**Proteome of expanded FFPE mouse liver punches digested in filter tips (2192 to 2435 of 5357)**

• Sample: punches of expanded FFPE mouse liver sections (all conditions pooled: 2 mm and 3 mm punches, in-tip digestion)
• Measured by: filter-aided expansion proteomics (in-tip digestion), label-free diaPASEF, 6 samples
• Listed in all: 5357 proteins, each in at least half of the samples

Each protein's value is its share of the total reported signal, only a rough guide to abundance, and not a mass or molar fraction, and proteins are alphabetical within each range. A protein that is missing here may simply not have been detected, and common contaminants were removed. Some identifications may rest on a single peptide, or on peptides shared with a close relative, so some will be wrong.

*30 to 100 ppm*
Gene name	Protein name
Abca7	ATP-binding cassette sub-family A member 7
Abcb10	ATP-binding cassette sub-family B member 10, mitochondrial
Abcg8	ATP-binding cassette sub-family G member 8
Abhd5	1-acylglycerol-3-phosphate O-acyltransferase ABHD5
Abhd6	Monoacylglycerol lipase ABHD6
Acox3	Peroxisomal acyl-coenzyme A oxidase 3
Actl6a	Actin-like protein 6A
Actr1a	Alpha-centractin
Adam10	Disintegrin and metalloproteinase domain-containing protein 10
Ado	2-aminoethanethiol dioxygenase
Adss1	Adenylosuccinate synthetase isozyme 1
Akap1	A-kinase anchor protein 1, mitochondrial
Akr1b8	Aldose reductase-related protein 2
Akr1c21	Aldo-keto reductase family 1 member C21
Ampd2	AMP deaminase 2
Ap3d1	AP-3 complex subunit delta-1
Apc	Adenomatous polyposis coli protein
Apip	Methylthioribulose-1-phosphate dehydratase
Apoh	Beta-2-glycoprotein 1
Apoo	MICOS complex subunit Mic26
Aqp9	Aquaporin-9
Arhgef25	Rho guanine nucleotide exchange factor 25
Asah1	Acid ceramidase
Atp1b3	Sodium/potassium-transporting ATPase subunit beta-3
Atp2b1	Plasma membrane calcium-transporting ATPase 1
Bcas2	Pre-mRNA-splicing factor SPF27
Bclaf1	Bcl-2-associated transcription factor 1
Birc6	Dual E2 ubiquitin-conjugating enzyme/E3 ubiquitin-protein ligase BIRC6
Brcc3	Lys-63-specific deubiquitinase BRCC36
Bri3bp	BRI3-binding protein
Btd	Biotinidase
Btf3	Transcription factor BTF3
C8a	Complement component C8 alpha chain
C8g	Complement component C8 gamma chain
Cask	Peripheral plasma membrane protein CASK
Cd1d1	Antigen-presenting glycoprotein CD1d1
Cda	Cytidine deaminase
Cdkn2aip	CDKN2A-interacting protein
Cds2	Phosphatidate cytidylyltransferase 2
Chd9	Chromodomain-helicase-DNA-binding protein 9
Chkb	Choline/ethanolamine kinase
Ciao3	Cytosolic iron-sulfur assembly component 3
Clec2d	C-type lectin domain family 2 member D
Clec4f	C-type lectin domain family 4 member F
Clec4g	C-type lectin domain family 4 member G
Clip1	CAP-Gly domain-containing linker protein 1
Clu	Clusterin
Cmpk2	UMP-CMP kinase 2, mitochondrial
Cnn3	Calponin-3
Coa7	Cytochrome c oxidase assembly factor 7
Cobll1	Cordon-bleu protein-like 1
Commd2	COMM domain-containing protein 2
Cpsf6	Cleavage and polyadenylation specificity factor subunit 6
Crat	Carnitine O-acetyltransferase
Ctss	Cathepsin S
Cyp2b10	Cytochrome P450 2B10
Cyp7a1	Cytochrome P450 7A1
Ddx19a	ATP-dependent RNA helicase DDX19A
Ddx46	Probable ATP-dependent RNA helicase DDX46
Dhrs3	Short-chain dehydrogenase/reductase 3
Dhx30	ATP-dependent RNA helicase DHX30
Dhx36	ATP-dependent DNA/RNA helicase DHX36
Dis3l2	DIS3-like exonuclease 2
Dnajc7	DnaJ homolog subfamily C member 7
Ece1	Endothelin-converting enzyme 1
Ecpas	Proteasome adapter and scaffold protein ECM29
Eef1e1	Eukaryotic translation elongation factor 1 epsilon-1
Eif2b5	Translation initiation factor eIF2B subunit epsilon
Eif3j1	Eukaryotic translation initiation factor 3 subunit J-A
Eif3m	Eukaryotic translation initiation factor 3 subunit M
Emc2	ER membrane protein complex subunit 2
Eml4	Echinoderm microtubule-associated protein-like 4
Eng	Endoglin
Epb41l2	Band 4.1-like protein 2
Esrp2	Epithelial splicing regulatory protein 2
Etnk2	Ethanolamine kinase 2
Exoc3	Exocyst complex component 3
Exoc4	Exocyst complex component 4
Faf2	FAS-associated factor 2
Fam136a	Protein FAM136A
Fam210a	Protein FAM210A
Fam98b	Protein FAM98B
Fan1	Fanconi-associated nuclease 1
Fbxo22	F-box only protein 22
Fbxo6	F-box only protein 6
Fcgr2	Low affinity immunoglobulin gamma Fc region receptor II
Fcsk	L-fucose kinase
Fermt3	Fermitin family homolog 3
Fis1	Mitochondrial fission 1 protein
Fitm2	Acyl-coenzyme A diphosphatase FITM2
Fkbp11	Peptidyl-prolyl cis-trans isomerase FKBP11
Fkbp1a	Peptidyl-prolyl cis-trans isomerase FKBP1A
Flii	Protein flightless-1 homolog
Flnc	Filamin-C
Galns	N-acetylgalactosamine-6-sulfatase
Gcc2	GRIP and coiled-coil domain-containing protein 2
Gch1	GTP cyclohydrolase 1
Gcsh	Glycine cleavage system H protein, mitochondrial
Ggact	Gamma-glutamylaminecyclotransferase
Ghdc	GH3 domain-containing protein
Glb1	Beta-galactosidase
Gna13	Guanine nucleotide-binding protein subunit alpha-13
Gnb1	Guanine nucleotide-binding protein G(I)/G(S)/G(T) subunit beta-1
Golga2	Golgin subfamily A member 2
Gstm5	Glutathione S-transferase Mu 5
Herc4	Probable E3 ubiquitin-protein ligase HERC4
Hexa	Beta-hexosaminidase subunit alpha
Hmox2	Heme oxygenase 2
Hspa13	Heat shock 70 kDa protein 13
Idi1	Isopentenyl-diphosphate Delta-isomerase 1
Ilk	Scaffold protein ILK
Inhca	Inhibitor of carbonic anhydrase
Inpp1	Inositol polyphosphate 1-phosphatase
Ipo5	Importin-5
Itga6	Integrin alpha-6
Itsn1	Intersectin-1
Kif1b	Kinesin-like protein KIF1B
Klc4	Kinesin light chain 4
Kpna1	Importin subunit alpha-5
Lancl1	Glutathione S-transferase LANCL1
Larp4	La-related protein 4
Ldah	Lipid droplet-associated hydrolase
Ldlr	Low-density lipoprotein receptor
Lgals1	Galectin-1
Lgals3bp	Galectin-3-binding protein
Lsm12	Protein LSM12
Lyn	Tyrosine-protein kinase Lyn
Manba	Beta-mannosidase
Mapk14	Mitogen-activated protein kinase 14
Mbnl1	Muscleblind-like protein 1
Mcee	Methylmalonyl-CoA epimerase, mitochondrial
Mesd	LRP chaperone MESD
Metap1	Methionine aminopeptidase 1
Mipep	Mitochondrial intermediate peptidase
Mmab	Corrinoid adenosyltransferase MMAB
Mmp19	Matrix metalloproteinase-19
Mocs3	Adenylyltransferase and sulfurtransferase MOCS3
Mpi	Mannose-6-phosphate isomerase
Mrpl11	Large ribosomal subunit protein uL11m
Mrpl21	Large ribosomal subunit protein bL21m
Mrpl24	Large ribosomal subunit protein uL24m
Mrpl43	Large ribosomal subunit protein mL43
Mrpl46	Large ribosomal subunit protein mL46
Myh10	Myosin-10
Naa25	N-alpha-acetyltransferase 25, NatB auxiliary subunit
Ndufb2	NADH dehydrogenase [ubiquinone] 1 beta subcomplex subunit 2, mitochondrial
Nedd8	Ubiquitin-like protein NEDD8
Nhlrc2	NHL repeat-containing protein 2
Nmnat1	Nicotinamide/nicotinic acid mononucleotide adenylyltransferase 1
Nol6	Nucleolar protein 6
Nolc1	Nucleolar and coiled-body phosphoprotein 1
Nop2	28S rRNA (cytosine-C(5))-methyltransferase
Nptn	Neuroplastin
Nudc	Nuclear migration protein nudC
Nup88	Nuclear pore complex protein Nup88
Nup93	Nuclear pore complex protein Nup93
Ociad2	OCIA domain-containing protein 2
Orm1	Alpha-1-acid glycoprotein 1
Ostf1	Osteoclast-stimulating factor 1
Otulin	Ubiquitin thioesterase otulin
Parp1	Poly [ADP-ribose] polymerase 1
Pcbd2	Pterin-4-alpha-carbinolamine dehydratase 2
Pdap1	28 kDa heat- and acid-stable phosphoprotein
Pdcd7	Programmed cell death protein 7
Pdk2	[Pyruvate dehydrogenase (acetyl-transferring)] kinase isozyme 2, mitochondrial
Pex11g	Peroxisomal membrane protein 11C
Pfas	Phosphoribosylformylglycinamidine synthase
Phka2	Phosphorylase b kinase regulatory subunit alpha, liver isoform
Phkb	Phosphorylase b kinase regulatory subunit beta
Pik3r1	Phosphatidylinositol 3-kinase regulatory subunit alpha
Polr2b	DNA-directed RNA polymerase II subunit RPB2
Ppp5c	Serine/threonine-protein phosphatase 5
Prpf6	Pre-mRNA-processing factor 6
Psme3	Proteasome activator complex subunit 3
Psme4	Proteasome activator complex subunit 4
Psmg2	Proteasome assembly chaperone 2
Ptms	Parathymosin
Ptpn4	Tyrosine-protein phosphatase non-receptor type 4
Qki	KH domain-containing RNA-binding protein QKI
Rabgap1l	Rab GTPase-activating protein 1-like
Rbpms	RNA-binding protein with multiple splicing
Rft1	Man(5)GlcNAc(2)-PP-dolichol translocation protein RFT1
Rhog	Rho-related GTP-binding protein RhoG
Rnf123	E3 ubiquitin-protein ligase RNF123
Rsad2	S-adenosylmethionine-dependent nucleotide dehydratase RSAD2
Rtn4	Reticulon-4
Rufy3	Protein RUFY3
Scpep1	Retinoid-inducible serine carboxypeptidase
Sec23ip	SEC23-interacting protein
Sel1l	Protein sel-1 homolog 1
Serhl	Serine hydrolase-like protein
Serpind1	Heparin cofactor 2
Setd3	Actin-histidine N-methyltransferase
Sf1	Splicing factor 1
Sgta	Small glutamine-rich tetratricopeptide repeat-containing protein alpha
Sirt3	NAD-dependent protein deacetylase sirtuin-3
Slc12a7	Solute carrier family 12 member 7
Slc25a23	Mitochondrial adenyl nucleotide antiporter SLC25A23
Slc30a7	Zinc transporter 7
Slc6a13	Sodium- and chloride-dependent GABA transporter 2
Slmap	Sarcolemmal membrane-associated protein
Smad2	Mothers against decapentaplegic homolog 2
Smc3	Structural maintenance of chromosomes protein 3
Snrnp40	U5 small nuclear ribonucleoprotein 40 kDa protein
Snx12	Sorting nexin-12
Snx27	Sorting nexin-27
Srr	Serine racemase
Srsf2	Serine/arginine-rich splicing factor 2
Ssr3	Translocon-associated protein subunit gamma
Stab1	Stabilin-1
Stab2	Stabilin-2
Stx12	Syntaxin-12
Sugt1	Protein SGT1 homolog
Tbc1d15	TBC1 domain family member 15
Tfip11	Tuftelin-interacting protein 11
Tjp2	Tight junction protein 2
Tjp3	Tight junction protein ZO-3
Tm9sf4	Transmembrane 9 superfamily member 4
Tmem167a	Protein kish-A
Tmem254	Transmembrane protein 254
Tmem70	Transmembrane protein 70, mitochondrial
Tnks1bp1	182 kDa tankyrase-1-binding protein
Tpm1	Tropomyosin alpha-1 chain
Tra2b	Transformer-2 protein homolog beta
Trappc4	Trafficking protein particle complex subunit 4
Trim25	E3 ubiquitin/ISG15 ligase TRIM25
Trim56	E3 ubiquitin-protein ligase TRIM56
Trmt112	Multifunctional methyltransferase subunit TRM112-like protein
Txn2	Thioredoxin, mitochondrial
Ube2i	SUMO-conjugating enzyme UBC9
Ube2z	Ubiquitin-conjugating enzyme E2 Z
Ubl4a	Ubiquitin-like protein 4A
Ubr3	E3 ubiquitin-protein ligase UBR3
Ubxn1	UBX domain-containing protein 1
Ubxn4	UBX domain-containing protein 4
Usp7	Ubiquitin carboxyl-terminal hydrolase 7
Vamp7	Vesicle-associated membrane protein 7
Vamp8	Vesicle-associated membrane protein 8
Vps13c	Intermembrane lipid transfer protein VPS13C
Vps33a	Vacuolar protein sorting-associated protein 33A
Vps45	Vacuolar protein sorting-associated protein 45
Washc5	WASH complex subunit 5
Wasl	Actin nucleation-promoting factor WASL
Zswim8	Zinc finger SWIM domain-containing protein 8